## Mus musculus Znf281 (Zinc finger protein 281)

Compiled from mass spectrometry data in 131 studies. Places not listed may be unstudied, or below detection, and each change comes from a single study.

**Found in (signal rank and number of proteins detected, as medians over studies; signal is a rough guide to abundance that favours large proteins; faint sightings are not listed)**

immortalized bone marrow-derived macrophages [rank 1300 of 3500 (3 studies, 1000 to 2800)]
KP-1 cells [rank 1600 of 3600 (1 study)]
B cells [rank 2300 of 7500 (1 study)]
retinal progenitor cells [rank 2000 of 4700 (1 study)]
Hepa 1-6 cells [rank 2600 of 7800 (1 study)]
lymph node T cells [rank 2500 of 7000 (1 study)]
CGR8 cells [rank 2400 of 6000 (1 study)]
ovary [rank 2800 of 7900 (1 study)]
spinal cord neural stem cells [rank 2300 of 5400 (1 study)]
embryonic stem cells [rank 2400 of 5200 (19 studies, middle half 1600 to 2800)]
embryo [rank 2500 of 5700 (1 study)]
B16-F10 cells [rank 2900 of 7400 (1 study)]
Th17 cells [rank 2600 of 6000 (1 study)]
gastruloids [rank 2400 of 5000 (1 study)]
KPK cells [rank 2100 of 3700 (1 study)]
head [rank 2800 of 5800 (1 study)]
E0771 cells [rank 2900 of 6000 (1 study)]
hepatoma cells [rank 3500 of 8600 (1 study)]
CD8+ T cells [rank 3200 of 6800 (10 studies, middle half 2800 to 3900)]
Th2 cells [rank 3300 of 7200 (2 studies, 2700 to 4000)]
CD4+ T cells [rank 3300 of 7100 (6 studies, 2200 to 4700)]
blood progenitor cells [rank 3700 of 8300 (1 study)]
cortical neurons [rank 3800 of 8600 (1 study)]
round spermatids [rank 3400 of 7000 (1 study)]
NIH-3T3 cells [rank 3600 of 6800 (3 studies, 3100 to 4200)]
hepatocytes [rank 3700 of 7100 (2 studies, 3600 to 3800)]
T cells [rank 3500 of 6100 (1 study)]
MutuDC cells [rank 3600 of 6400 (1 study)]
cerebral cortex [rank 3600 of 6300 (1 study)]
pluripotent stem cells [rank 3800 of 7000 (1 study)]
forebrain excitatory neurons [rank 3100 of 4700 (1 study)]
mIMCD-3 cells [rank 3100 of 4700 (1 study)]
retina [rank 3800 of 6500 (4 studies, 2200 to 4400)]
embryo head [rank 4000 of 7400 (1 study)]
anterior presomitic mesoderm [rank 4100 of 7500 (1 study)]
activated splenocytes [rank 3400 of 5000 (1 study)]
posterior presomitic mesoderm [rank 4100 of 7400 (1 study)]
MH22a cells [rank 3800 of 6300 (1 study)]
ML-1 cells [rank 4100 of 7000 (1 study)]
somites [rank 4300 of 7500 (1 study)]
spermatogonia [rank 4200 of 7300 (1 study)]
liver [rank 4000 of 6600 (9 studies, middle half 2800 to 5300)]
liver sinusoidal endothelial cells [rank 4200 of 6500 (1 study)]
thymus [rank 4700 of 8000 (1 study)]
muscle stem cells [rank 4300 of 6900 (1 study)]
C2C12 cells [rank 4500 of 7200 (1 study)]
γδT17 cells [rank 4100 of 6100 (1 study)]
spermatocytes [rank 4400 of 7000 (1 study)]
embryonic fibroblasts [rank 4400 of 6800 (9 studies, middle half 3600 to 4800)]
BV-2 cells [rank 4600 of 7100 (2 studies, 4000 to 5100)]
cytotoxic T cells [rank 4400 of 6600 (1 study)]
activated B cells [rank 4800 of 7800 (2 studies, 4500 to 5100)]
tenocytes [rank 4300 of 6200 (1 study)]
microglia [rank 4600 of 7000 (1 study)]
kidney [rank 5200 of 8700 (2 studies, 4400 to 6000)]
bone marrow-derived macrophages [rank 5300 of 7800 (1 study)]
spleen [rank 5200 of 7600 (2 studies, 4100 to 6300)]
IMG microglial cells [rank 5600 of 8100 (1 study)]
fibroblasts [rank 5500 of 7900 (1 study)]
testis [rank 6100 of 9600 (2 studies, 5300 to 6800)]
brain [rank 6300 of 10000 (2 studies, 6200 to 6500)]
lung [rank 6500 of 9700 (1 study)]

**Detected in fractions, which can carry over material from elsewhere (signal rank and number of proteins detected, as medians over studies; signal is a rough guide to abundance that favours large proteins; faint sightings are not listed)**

liver, pericentric heterochromatin [rank 460 of 2100 (1 study)]
embryonic stem cells, chromatin [rank 640 of 3400 (6 studies, 470 to 870)]
embryonic stem cells, nucleus [rank 770 of 4900 (2 studies, 730 to 810)]
embryonic stem cells, mitotic chromosomes [rank 640 of 3100 (1 study)]
brain, pericentric heterochromatin [rank 770 of 2800 (1 study)]
pluripotent stem cells, chromatin [rank 1200 of 5600 (1 study)]
embryonic stem cells, nuclear extract [rank 980 of 3800 (1 study)]
early differentiated embryonic stem cells, chromatin [rank 1000 of 4200 (1 study)]
epiblast stem cells, chromatin [rank 1100 of 4000 (1 study)]

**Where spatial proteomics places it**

nucleus, non-chromatin [E14TG2a cells]
nucleus [liver]

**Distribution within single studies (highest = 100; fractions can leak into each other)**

fractions of neural stem cells: nucleus 100, whole 57, cytosol 24

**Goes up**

LPS + IL-4 stimulation vs naive, in primary B cells from mouse lymph nodes, activated in culture: quantified only in LPS + IL-4 (n=3)
activated vs naive, in primary B cells from mouse lymph nodes: 5.8-fold (n=3)
LPS and IL-4 (24 h) vs naive, in CD19+ B cells sorted from lymph nodes of adult C57BL/6 mice: 8.7-fold (n=3)
anti-CD40 + IL-4 (40 h) vs naive, in B cells purified from lymph nodes of adult C57BL/6 mice: 7.4-fold (n=3)
anti-IgM (40 h) vs naive, in B cells purified from lymph nodes of adult C57BL/6 mice: 3.4-fold (n=3)
anti-IgM + anti-CD40 (40 h) vs naive, in B cells purified from lymph nodes of adult C57BL/6 mice: 6.3-fold (n=3)
anti-IgM + anti-CD40 + IL-4 (40 h) vs naive, in B cells purified from lymph nodes of adult C57BL/6 mice: 7.7-fold (n=3)
anti-IgM + IL-4 (40 h) vs naive, in B cells purified from lymph nodes of adult C57BL/6 mice: 8-fold (n=3)
LPS (10 ng/ml, 24 h) vs untreated, in bone marrow-derived macrophages differentiated in vitro with M-CSF from C57BL/6J mice: 2-fold (n=4)
CD3/CD28 stimulation for 48 h vs not stimulated, Foxk1 knockout, in CD8+ T cells from wild-type mice: 2.1-fold (n=4)
Usp30 knockout vs wild type, IL-2 maintained, in in vitro activated cytotoxic T lymphocytes from mouse, maintained in IL-2: 1.7-fold (n=4)
24 h of epiblast-like cell induction vs untreated, in mouse embryonic stem cells (E14TG2a) differentiated towards epiblast-like cells: 1.8-fold (n=4)
48 h of epiblast-like cell induction vs untreated, in mouse embryonic stem cells (E14TG2a) differentiated towards epiblast-like cells: 1.8-fold (n=4)
serum/LIF steady state vs 2iL ground state, in mouse E14Tg2a embryonic stem cells: 1.8-fold (n=3)
epiblast-like stem cells (72 h) vs 2iL ground state, in mouse E14Tg2a embryonic stem cells: 1.5-fold (n=3)
2iL to serum/LIF for 1 day vs 2iL, in mouse E14Tg2a embryonic stem cells: 1.7-fold (n=3)
2iL to serum/LIF for 3 days vs 2iL, in mouse E14Tg2a embryonic stem cells: 1.5-fold (n=3)
48 h vs 0 h, in mouse embryonic stem cell-derived gastruloids: 1.6-fold (n=3)
LPS (24 h) vs untreated, in MARCKS knockout cells, in immortalized mouse macrophages with CRISPR MARCKS knockout: 3.6-fold (n=3)
Neisseria OMVs (50 µg/mL, 24 h) vs PBS, in mouse macrophages in culture: 2.8-fold (n=3)
GCN2iB vs DMSO, in normal arginine medium, in mouse MBEC4 brain microvascular endothelial cells: 1.6-fold (n=3)
CpG vs mock, in MutuDC dendritic cell line from mouse: 1.5-fold (n=3)
early pachytene vs zygotene spermatocytes, in sorted male germ cells from mouse testis: 2.1-fold (n=3)

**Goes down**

rapamycin vs no rapamycin, both with anti-IgM + anti-CD40 + IL-4, in primary B cells from mouse lymph nodes, activated in culture: 3.4-fold (n=3)
DSS colitis day 80 vs healthy, in decellularized extracellular matrix of colon from mice: 2.1-fold (n=5)
oxaliplatin (50 uM, 48 h) vs vehicle, in cultured dorsal root ganglion explants of adult wild-type mice: quantified only in Vehicle (n=4)
oxaliplatin (25 uM, 48 h) vs vehicle, in cultured dorsal root ganglion explants of adult wild-type mice: quantified only in Vehicle (n=4)
day 3 vs day 0 of reprogramming, wild-type, in mouse embryonic fibroblasts and early iPSC colonies during reprogramming with Yamanaka factors: 1.7-fold (n=3)
2i + LIF medium vs serum + LIF medium, in chromatin purified by SPACE from 46C mouse embryonic stem cells: 2.1-fold (n=2)
6-AN/Cys@ZIF-8 (24 h) vs untreated, in mouse Hepa1-6 hepatoma cells: 1.6-fold (n=4)
IL-4 and IL-33 vs untreated, in cultured primary mouse mast cells: 1.7-fold (n=4)
IgE, IL-4 and IL-33 vs untreated, in cultured primary mouse mast cells: 2-fold (n=4)
24 h 2D culture of primary hepatocytes vs whole liver, in primary hepatocytes isolated from liver of adult male C57BL/6NTac mice and 2D-cultured vs liver of adult male C57BL/6NTac mice: 2.4-fold (n=8)

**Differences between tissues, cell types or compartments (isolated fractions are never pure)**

pericentric heterochromatin vs whole nuclei, brain, in Mus musculus brain: 16-fold higher (n=3)
liver vs brain, in Mus musculus: 1.4-fold higher (n=2)
nucleus vs whole cell input, in mouse neural stem cells: 1.7-fold higher (n=4)
nucleus vs cytosol, in mouse neural stem cells: 4.1-fold higher (n=4)

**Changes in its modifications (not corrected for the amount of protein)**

S197 phosphorylation (Q99LI5): 30 min of epiblast-like cell induction vs untreated, in mouse embryonic stem cells (E14TG2a) differentiated towards epiblast-like cells: quantified only in 30 min (n=4)
S252 phosphorylation (Q99LI5): HBSS starvation (1 h) vs fed DMEM, in ULK1-re-expressing cells, in ULK1/ULK2 double knockout mouse embryonic fibroblasts: 1.9-fold lower (n=5)
S648 phosphorylation (Q99LI5): p38a deletion (4-hydroxytamoxifen) vs ethanol vehicle, in mouse mammary tumour cells with a conditional p38a (Mapk14) allele, SILAC-labelled cultures, phosphopeptide-enriched: 1.5-fold higher (n=7)
S805 phosphorylation (Q99LI5): cisplatin (5 µM, 4 h) vs untreated, in mouse embryonic stem cells grown in SILAC medium: 4.1-fold higher (n=6)
S805 phosphorylation (Q99LI5): etoposide (0.5 µM, 4 h) vs untreated, in mouse embryonic stem cells grown in SILAC medium: 16-fold higher (n=2)
T653 phosphorylation (Q99LI5): HBSS starvation (1 h) vs fed DMEM, in ULK1-re-expressing cells, in ULK1/ULK2 double knockout mouse embryonic fibroblasts: 1.8-fold higher (n=5)